ACP3 – Acid phosphatase 3, Macaca mulatta

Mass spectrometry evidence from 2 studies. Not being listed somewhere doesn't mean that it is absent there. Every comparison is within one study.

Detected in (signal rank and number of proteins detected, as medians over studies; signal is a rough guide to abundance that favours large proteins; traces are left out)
skin of back: rank 2700 of 5300 (1 study)
thyroid gland: rank 3400 of 5000 (1 study)

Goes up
gestation day 110 vs day 85, in albumin-depleted amniotic fluid from pregnant rhesus macaques: 1.5× (n=7)
gestation day 135 vs day 85, in albumin-depleted amniotic fluid from pregnant rhesus macaques: 2.9× (n=7)